## Rattus norvegicus Sult1d1 – Sulfotransferase 1 family member D1

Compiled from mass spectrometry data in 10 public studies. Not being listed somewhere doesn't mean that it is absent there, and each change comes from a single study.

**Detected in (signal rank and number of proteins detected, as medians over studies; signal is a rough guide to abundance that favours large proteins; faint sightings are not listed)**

• lateral septum; #1600 of 3800 (1 study)
• hippocampus; #2700 of 6200 (4 studies, 2200 to 3700)
• medial amygdala; #2400 of 4500 (1 study)
• spinal cord; #3400 of 6900 (2 studies, 3000 to 3900)
• medial prefrontal cortex; #2900 of 4500 (1 study)
• nucleus accumbens; #3500 of 5900 (2 studies, 2600 to 4400)
• frontal cortex; #3300 of 4800 (1 study)